## Homo sapiens WBP11 WW domain-binding protein 11 (entries 1 to 274 of 823)

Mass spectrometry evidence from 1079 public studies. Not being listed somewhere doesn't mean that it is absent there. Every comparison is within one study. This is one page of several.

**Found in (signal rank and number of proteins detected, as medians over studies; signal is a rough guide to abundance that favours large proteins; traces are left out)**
* K029A cells [no. 380 of 6600 (1 study)]
* cancer cell lines [no. 460 of 7300 (1 study)]
* HaCaT cells (Homo sapiens with Human alphaherpesvirus 1) [no. 450 of 5800 (1 study)]
* 1BR3-hTERT cells [no. 560 of 7400 (1 study)]
* chorionic villus [no. 180 of 680 (1 study)]
* SNU-C5 cells (Homo sapiens with Escherichia coli) [no. 690 of 9100 (1 study)]
* SNU-C5 cells [no. 650 of 8000 (1 study)]
* Merkel cell carcinoma xenograft tumor (Homo sapiens with Mus musculus) [no. 770 of 11000 (1 study)]
* MEL202 R625G-DEG cells [no. 680 of 7900 (1 study)]
* RC-K8 cells [no. 690 of 7800 (1 study)]
* fibroblasts (Homo sapiens with Murine respirovirus) [no. 680 of 7300 (1 study)]
* NT2 cells [no. 660 of 6100 (2 studies, 590 to 720)]
* GSC456 glioblastoma stem cells [no. 700 of 7000 (1 study)]
* A375R cells [no. 640 of 5600 (1 study)]
* osteosarcoma cells [no. 740 of 7100 (1 study)]
* MNT-1 cells [no. 700 of 5800 (2 studies, 330 to 1100)]
* NCI-H23 cells [no. 690 of 5400 (2 studies, 640 to 750)]
* HCCLM3 cells [no. 720 of 5800 (1 study)]
* diffuse intrinsic pontine glioma cells [no. 490 of 2600 (1 study)]
* KM12L4a cells [no. 730 of 5600 (1 study)]
* medulloblastoma tumor [no. 910 of 8300 (1 study)]
* Hep3B2.1-7 cells [no. 820 of 6600 (1 study)]
* lymphoma cell lines [no. 980 of 9100 (1 study)]
* OCI-Ly1 cells [no. 910 of 7900 (1 study)]
* giant cell tumor of bone cells [no. 880 of 7000 (1 study)]
* embryonic stem cells [no. 880 of 7100 (6 studies, 780 to 1600)]
* iPSC-derived neural cells [no. 960 of 8300 (1 study)]
* LM2 cells [no. 910 of 7400 (1 study)]
* HD-MB03 cells [no. 700 of 4300 (2 studies, 640 to 750)]
* SK-MEL-147 cells [no. 950 of 8000 (1 study)]
* neural progenitor cells [no. 940 of 7300 (3 studies, 860 to 1100)]
* KYSE-270 cells [no. 1000 of 8300 (1 study)]
* 1321N1 cells [no. 1200 of 11000 (1 study)]
* A549 cells (Homo sapiens with Simian adenovirus Y25 with Severe acute respiratory syndrome coronavirus 2) [no. 890 of 6400 (1 study)]
* JJN-3 cells [no. 1000 of 8400 (1 study)]
* lentoid bodies [no. 1100 of 8700 (1 study)]
* metastatic pancreatic ductal adenocarcinoma tumor [no. 960 of 7000 (1 study)]
* KM12 cells [no. 860 of 5500 (2 studies, 690 to 1000)]
* embryoid bodies [no. 1000 of 7200 (1 study)]
* UT-7 cells [no. 930 of 5900 (1 study)]
* BLM cells [no. 1100 of 7700 (1 study)]
* tumor [no. 970 of 6200 (1 study)]
* 293T cells (Homo sapiens with Severe acute respiratory syndrome coronavirus 2) [no. 1100 of 7600 (1 study)]
* EBC-1 cells [no. 870 of 5000 (2 studies, 700 to 1000)]
* iPSC-derived neuronal cells [no. 1100 of 7600 (1 study)]
* ABC-1 cells [no. 720 of 3300 (1 study)]
* SeAx cells [no. 740 of 3500 (1 study)]
* PL-21 cells [no. 950 of 5700 (1 study)]
* MD55A3 cells [no. 1100 of 7700 (1 study)]
* SK-MEL-2 cells [no. 1000 of 6600 (1 study)]
* PEO1 cells [no. 1000 of 6300 (1 study)]
* HSC-6 cells [no. 720 of 3200 (1 study)]
* NALM-6 cells [no. 1200 of 8100 (1 study)]
* BeWo b30 cells [no. 820 of 4000 (1 study)]
* pleura [no. 960 of 5500 (1 study)]
* 143B cells [no. 870 of 4500 (1 study)]
* SIG-M5 cells [no. 990 of 5800 (1 study)]
* SU.86.86 cells [no. 1200 of 7900 (1 study)]
* LS180 cells [no. 1400 of 11000 (1 study)]
* VCaP cells [no. 1000 of 6300 (2 studies, 970 to 1100)]
* LX-2 cells [no. 1100 of 7300 (2 studies, 1000 to 1200)]
* neurons [no. 990 of 5800 (1 study)]
* fibroblasts (Homo sapiens with Human betaherpesvirus 5) [no. 1100 of 6900 (1 study)]
* MOLT-4 cells [no. 980 of 5600 (2 studies, 930 to 1000)]
* KBM-7 cells [no. 1100 of 7500 (1 study)]
* OECM-1 cells [no. 1100 of 6700 (1 study)]
* HEL cells [no. 990 of 5500 (1 study)]
* SW620 cells [no. 1100 of 6500 (5 studies, 780 to 1400)]
* Flp-In T-REx 293 cells [no. 1200 of 8300 (1 study)]
* RS4;11 cells [no. 1000 of 5800 (1 study)]
* HK-2 cells (Homo sapiens with Severe acute respiratory syndrome coronavirus 2) [no. 900 of 4300 (1 study)]
* Huh7 cells [no. 1200 of 7300 (10 studies, middle half 1000 to 1300)]
* U2OS cells [no. 950 of 4800 (20 studies, middle half 800 to 1300)]
* ME-1 cells [no. 1000 of 5800 (1 study)]
* OCI-AML2 cells [no. 1000 of 5200 (2 studies, 730 to 1300)]
* Huh7 cells (Homo sapiens with MERS coronavirus) [no. 1100 of 6900 (1 study)]
* NT2-D1 cells [no. 960 of 4800 (1 study)]
* A431 cells [no. 1200 of 7900 (3 studies, 1000 to 1700)]
* T-REx-293 cells [no. 1200 of 7100 (2 studies, 970 to 1400)]
* BxPC-3 cells [no. 800 of 3300 (3 studies, 800 to 1400)]
* THP-1 macrophages (Homo sapiens with Vaccinia virus) [no. 1200 of 7200 (1 study)]
* KMS-34 cells [no. 960 of 4700 (1 study)]
* HEL92.1.7 cells [no. 1100 of 5800 (1 study)]
* stem cell-derived islets [no. 970 of 4700 (1 study)]
* OMM2.3 cells [no. 810 of 3300 (1 study)]
* patient-derived glioblastoma cells [no. 910 of 4100 (1 study)]
* trophectoderm-like cells [no. 1300 of 8600 (1 study)]
* OPM-2 cells [no. 1300 of 8100 (1 study)]
* double-positive cells [no. 1100 of 5800 (1 study)]
* TT cells [no. 1300 of 8100 (1 study)]
* Hs 578T cells [no. 1100 of 5600 (2 studies, 730 to 1400)]
* A375 cells [no. 1100 of 5800 (13 studies, middle half 960 to 1500)]
* gastric cancer cell lines [no. 1300 of 7500 (1 study)]
* ML-2 cells [no. 1100 of 5800 (1 study)]
* SW480 and SW620 cells [no. 880 of 3700 (1 study)]
* bone marrow mesenchymal stem cells [no. 1200 of 7100 (1 study)]
* N/TERT-1 keratinocytes [no. 1200 of 6900 (1 study)]
* MFM223 and MDA-MB-231 cells [no. 1200 of 6900 (1 study)]
* CD4+CCR6+ T cells [no. 1000 of 5000 (1 study)]
* telencephalic organoids [no. 1100 of 5900 (1 study)]
* pancreatic cancer cells [no. 1200 of 6300 (3 studies, 1100 to 2200)]
* LPS141 cells [no. 1200 of 6600 (1 study)]
* BT-20 cells [no. 1300 of 8100 (1 study)]
* OV231 cells [no. 1300 of 7200 (1 study)]
* CD4+ T cells [no. 1300 of 7700 (3 studies, 810 to 1500)]
* LP-1 cells [no. 1300 of 8100 (1 study)]
* SET-2 cells [no. 1100 of 5900 (1 study)]
* Flp-In 293 cells [no. 1300 of 7700 (1 study)]
* urothelial tumoroids [no. 920 of 3800 (1 study)]
* SK-MEL-28 cells [no. 1300 of 7000 (2 studies, 1200 to 1300)]
* SD-1 cells [no. 1100 of 5700 (1 study)]
* D283 Med cells [no. 1500 of 9600 (1 study)]
* spleen [no. 860 of 3200 (1 study)]
* TEX cells [no. 1200 of 6800 (1 study)]
* T-ALL cells [no. 1100 of 4800 (2 studies, 1000 to 1100)]
* hESC-derived organoids [no. 1300 of 7200 (1 study)]
* NCI-H1568 cells [no. 1300 of 7200 (1 study)]
* low-grade serous ovarian carcinoma cell lines [no. 1100 of 5500 (1 study)]
* A549-ACE2 cells (Homo sapiens with Severe acute respiratory syndrome-related coronavirus) [no. 1200 of 5700 (1 study)]
* A549-ACE2 cells [no. 1200 of 5700 (3 studies, 980 to 1400)]
* HLE-B3 cells [no. 1100 of 4600 (1 study)]
* hematopoietic stem cells [no. 910 of 3500 (1 study)]
* HCT-15 cells [no. 1200 of 5900 (2 studies, 910 to 1500)]
* A549-ACE2 cells (Homo sapiens with Severe acute respiratory syndrome coronavirus 2) [no. 1200 of 5700 (3 studies, 950 to 1400)]
* OCI-AML5 cells [no. 1200 of 5900 (1 study)]
* Huh7 xenograft tumor (Homo sapiens with Mus musculus) [no. 1000 of 4400 (1 study)]
* dermal microvascular endothelial cells [no. 1300 of 6700 (2 studies, 1000 to 1500)]
* 2102Ep cells [no. 880 of 3200 (1 study)]
* CD34+ hematopoietic stem/progenitor cells [no. 1300 of 7000 (1 study)]
* MKL-1 cells (Homo sapiens with Merkel cell polyomavirus) [no. 980 of 3900 (1 study)]
* NCM460 cells [no. 580 of 1300 (1 study)]
* NCI-H929 cells [no. 1500 of 8500 (1 study)]
* PLB-985 cells [no. 1200 of 5900 (1 study)]
* RD cells (Homo sapiens with Enterovirus A71) [no. 800 of 2600 (1 study)]
* MDA-MB-436 cells [no. 640 of 1600 (1 study)]
* neural stem cells [no. 1400 of 8400 (2 studies, 1200 to 1700)]
* SK-MEL-239 cells [no. 1100 of 4700 (1 study)]
* ventricular zone [no. 810 of 2600 (1 study)]
* SH-SY5Y cells [no. 1400 of 7300 (14 studies, middle half 1300 to 1500)]
* pericytes (Homo sapiens with Severe acute respiratory syndrome coronavirus 2) [no. 1300 of 6500 (1 study)]
* Jurkat cells [no. 1200 of 5600 (17 studies, middle half 1000 to 1500)]
* T2 cells [no. 1100 of 4700 (1 study)]
* HEK293 cells [no. 1200 of 5700 (50 studies, middle half 1100 to 1400)]
* HAP1 cells [no. 1400 of 7000 (12 studies, middle half 1300 to 1600)]
* prostate cancer cells [no. 1400 of 7100 (3 studies, 1100 to 1400)]
* pericytes (Homo sapiens with Human immunodeficiency virus 1 with Severe acute respiratory syndrome coronavirus 2) [no. 1300 of 6500 (1 study)]
* SW480 cells [no. 1300 of 6700 (8 studies, middle half 1200 to 1500)]
* colon organoids [no. 1400 of 7500 (1 study)]
* RD cells [no. 1400 of 7700 (2 studies, 1300 to 1600)]
* HEK293 Flp-In cells [no. 1500 of 8400 (1 study)]
* lung adenocarcinoma cells [no. 1400 of 7100 (2 studies, 660 to 2100)]
* medulloblastoma [no. 1400 of 7700 (2 studies, 880 to 2000)]
* SW1990 cells [no. 1400 of 7000 (1 study)]
* induced pluripotent stem cells [no. 1400 of 7200 (19 studies, middle half 1200 to 1900)]
* mammary xenograft tumor (Homo sapiens with Mus musculus) [no. 1500 of 8100 (1 study)]
* PeTa cells [no. 1000 of 3700 (1 study)]
* OVCAR-3 cells [no. 1400 of 7300 (3 studies, 1200 to 1500)]
* EOL-1 cells [no. 1300 of 5900 (1 study)]
* iPSC-derived podocytes [no. 990 of 3400 (1 study)]
* AMO-1 cells [no. 1100 of 3900 (2 studies, 610 to 1500)]
* LS1034 cells [no. 1500 of 7900 (1 study)]
* 451Lu cells [no. 1100 of 4000 (1 study)]
* cervical squamous cell carcinoma cells [no. 1400 of 6300 (1 study)]
* pluripotent stem cells [no. 1300 of 5600 (1 study)]
* SaOS-2 cells [no. 1300 of 5400 (2 studies, 980 to 1500)]
* induced neurons [no. 1300 of 5900 (5 studies, 480 to 2000)]
* cultured cancer cells [no. 1600 of 8300 (1 study)]
* Ewing sarcoma cells [no. 1500 of 7300 (1 study)]
* NLF cells [no. 1000 of 3600 (1 study)]
* NCI-H1650 cells [no. 1000 of 3300 (1 study)]
* Caco-2 cells (Homo sapiens with Severe acute respiratory syndrome coronavirus 2) [no. 1200 of 5100 (4 studies, 950 to 1300)]
* ERα-CALUX cells [no. 1200 of 4700 (1 study)]
* QBI-293 cells [no. 1400 of 7000 (1 study)]
* KM12SM cells [no. 1400 of 6700 (1 study)]
* MOLM-13 cells [no. 1500 of 7600 (2 studies, 1400 to 1600)]
* NB1 cells [no. 1600 of 8300 (2 studies, 1300 to 1900)]
* U1 cells (Homo sapiens with Human immunodeficiency virus 1) [no. 1400 of 6400 (1 study)]
* SK-N-BE(2) cells [no. 1400 of 6600 (2 studies, 1200 to 1700)]
* MelJuSo cells [no. 1200 of 5000 (2 studies, 1200 to 1300)]
* imBMEP-A cells [no. 1000 of 3500 (1 study)]
* COR-L24 cells [no. 1600 of 8500 (1 study)]
* SNU-423 cells [no. 1400 of 6600 (1 study)]
* HEK293T cells [no. 1300 of 5200 (47 studies, middle half 980 to 1500)]
* WaGa cells (Homo sapiens with Merkel cell polyomavirus) [no. 1100 of 4200 (1 study)]
* SCC-25 cells [no. 1000 of 3300 (1 study)]
* Caco-2 cells [no. 1300 of 5200 (5 studies, 820 to 1800)]
* A549-hACE2 cells [no. 1500 of 6700 (1 study)]
* OCI cells [no. 960 of 2900 (1 study)]
* A549-hACE2 cells (Homo sapiens with Severe acute respiratory syndrome coronavirus 2) [no. 1500 of 6700 (1 study)]
* breast [no. 1400 of 5900 (1 study)]
* ovarian clear cell carcinoma cells [no. 1400 of 6100 (1 study)]
* K562 cells [no. 1400 of 5900 (23 studies, middle half 1100 to 2000)]
* NCI-H1975 cells [no. 1300 of 5500 (2 studies, 1200 to 1400)]
* AC16 cells (Homo sapiens with Severe acute respiratory syndrome coronavirus 2) [no. 1200 of 4400 (1 study)]
* urothelial cells (Homo sapiens with BK polyomavirus) [no. 1600 of 7500 (1 study)]
* OCI-AML3 cells [no. 1200 of 4300 (3 studies, 690 to 1500)]
* MV4-11 cells [no. 1400 of 6300 (6 studies, 750 to 1800)]
* H460 cells [no. 1200 of 4800 (2 studies, 940 to 1600)]
* U937 cells [no. 1300 of 5400 (6 studies, 820 to 1800)]
* urothelial cells [no. 1600 of 7500 (1 study)]
* lung [no. 1700 of 8800 (3 studies, 1600 to 2400)]
* MIA PaCa-2 cells [no. 1400 of 5600 (10 studies, middle half 1100 to 1800)]
* RKO cells [no. 1300 of 5200 (9 studies, middle half 710 to 1500)]
* DAOY cells [no. 1400 of 5900 (2 studies, 1200 to 1600)]
* Ishikawa cells [no. 1300 of 5400 (2 studies, 990 to 1700)]
* tumor pericytes [no. 1400 of 5600 (1 study)]
* KM12C cells [no. 1500 of 6800 (1 study)]
* HL-60 cells [no. 1400 of 5500 (4 studies, 520 to 2600)]
* neuroblastoma cells [no. 960 of 2700 (2 studies, 900 to 1000)]
* bladder cancer cell lines [no. 1300 of 4900 (1 study)]
* JHOC-5 cells [no. 1500 of 6900 (2 studies, 1200 to 1900)]
* SK-N-BE(2) cells (Homo sapiens with Human alphaherpesvirus 3) [no. 1400 of 5600 (1 study)]
* breast cell lines [no. 910 of 2300 (1 study)]
* C-28/I2 cells [no. 1200 of 3800 (1 study)]
* A549 cells (Homo sapiens with Influenza A virus) [no. 1600 of 7100 (4 studies, 770 to 2900)]
* SF188 cells [no. 990 of 2800 (1 study)]
* lymphoblastoid cells [no. 1100 of 3600 (2 studies, 860 to 1400)]
* 293T cells [no. 1400 of 5400 (2 studies, 1100 to 1700)]
* Huh7 cells (Homo sapiens with Severe acute respiratory syndrome coronavirus 2) [no. 1500 of 5900 (2 studies, 1300 to 1600)]
* A549 cells (Homo sapiens with Human adenovirus C serotype 5) [no. 1400 of 5600 (1 study)]
* HFFF-TERT fibroblasts (Homo sapiens with human cytomegalovirus) [no. 1600 of 7300 (1 study)]
* HT-29 cells [no. 1600 of 7100 (6 studies, 990 to 2000)]
* A431/CCKBR cells [no. 1100 of 3500 (1 study)]
* Huh7 cells (Homo sapiens with SARS coronavirus) [no. 1500 of 6500 (1 study)]
* oral squamous cell carcinoma [no. 1300 of 4600 (1 study)]
* endothelial colony forming cells [no. 1800 of 8300 (1 study)]
* MM.1S cells [no. 1400 of 5600 (8 studies, middle half 1200 to 1500)]
* H4 cells [no. 1400 of 5100 (1 study)]
* 22Rv1 cells [no. 1400 of 5100 (9 studies, middle half 590 to 1500)]
* NCI-H660 cells [no. 1900 of 9500 (1 study)]
* iPSC-derived cardiomyocytes [no. 1500 of 6000 (7 studies, 940 to 2400)]
* Kasumi-1 cells [no. 1300 of 4500 (3 studies, 1100 to 1300)]
* Ewing sarcoma xenograft tumors (Homo sapiens with Mus musculus) [no. 1500 of 5600 (1 study)]
* skin tumor [no. 1600 of 6500 (1 study)]
* umbilical cord blood [no. 910 of 2200 (1 study)]
* ovarian tumor [no. 1700 of 7300 (3 studies, 1400 to 2700)]
* cortical plate [no. 990 of 2600 (1 study)]
* induced regulatory T cells [no. 1200 of 3500 (1 study)]
* MM6 cells [no. 1500 of 5900 (1 study)]
* H9 embryonic stem cells [no. 1300 of 4600 (1 study)]
* H441 cells [no. 1700 of 7600 (3 studies, 1300 to 2400)]
* EA.hy926 cells [no. 1700 of 7900 (2 studies, 1700 to 1800)]
* activated CD4+ T cells [no. 1200 of 3400 (1 study)]
* peripheral blood mononuclear cells [no. 1500 of 6100 (4 studies, 730 to 2300)]
* TIG-3 cells [no. 1600 of 6700 (1 study)]
* pancreatic neuroendocrine neoplasm [no. 1600 of 7000 (1 study)]
* KG-1a cells [no. 1500 of 6000 (1 study)]
* BJ-5ta cells [no. 1600 of 6400 (1 study)]
* NB4 cells [no. 1400 of 4900 (2 studies, 1200 to 1600)]
* SEM cells [no. 1800 of 8100 (1 study)]
* WM239A cells [no. 1700 of 7200 (1 study)]
* epithelial cells [no. 1100 of 2900 (1 study)]
* SK-BR-3 cells [no. 1500 of 5600 (3 studies, 1100 to 3600)]
* UM-UC-3 cells [no. 1400 of 5200 (1 study)]
* HEK293T cells (Homo sapiens with Severe acute respiratory syndrome coronavirus 2) [no. 1400 of 5200 (1 study)]
* PNT1A cells [no. 1500 of 5300 (1 study)]
* RPMI-8226 cells [no. 1600 of 6200 (2 studies, 960 to 2200)]
* OV81.2 cells [no. 1700 of 7200 (1 study)]
* fibroblasts [no. 1600 of 6800 (5 studies, 680 to 3100)]
* fibroblasts (Homo sapiens with human cytomegalovirus) [no. 1600 of 6600 (1 study)]
* NCI-H292 cells [no. 1600 of 6000 (1 study)]
* stem cell-derived cerebral organoids [no. 1500 of 5600 (1 study)]
* MDA-MB-468 cells [no. 1500 of 5600 (5 studies, 1200 to 3000)]
* SK-N-BE(2)-C cells [no. 1400 of 4700 (1 study)]
* HaCaT cells [no. 1400 of 4900 (6 studies, 420 to 1600)]
* peripheral blood AML blasts [no. 1500 of 5500 (1 study)]
* LNCaP AI cells [no. 1700 of 6700 (1 study)]
* NBL-S cells [no. 1300 of 3900 (1 study)]
* A549 cells [no. 1600 of 6300 (27 studies, middle half 1200 to 2100)]
* LNCaP-abl cells [no. 890 of 1900 (1 study)]
* osteoblasts [no. 1700 of 7100 (1 study)]
* MCF7-TR cells [no. 730 of 1300 (1 study)]
* naive T cells [no. 1500 of 5400 (1 study)]
* A2780 cells [no. 1600 of 6100 (4 studies, 700 to 1800)]